## Rab39 (FI07418p) in Drosophila melanogaster

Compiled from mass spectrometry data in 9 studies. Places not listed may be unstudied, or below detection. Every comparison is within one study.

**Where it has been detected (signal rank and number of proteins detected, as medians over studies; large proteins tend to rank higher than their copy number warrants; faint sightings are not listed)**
- flight muscle  #930 of 2200 (1 study)
- head  #2500 of 5300 (3 studies, 2400 to 3100)
- larva  #2800 of 5100 (2 studies, 2700 to 3000)
- prepupa  #3400 of 6900 (1 study)
- S2R+ cells  #2800 of 4200 (1 study)

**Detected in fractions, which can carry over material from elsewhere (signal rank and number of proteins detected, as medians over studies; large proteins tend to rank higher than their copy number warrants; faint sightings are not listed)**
- Kc167 cells, nucleus  #570 of 3600 (1 study)
- S2 cells, lipid droplets  #1000 of 4100 (1 study)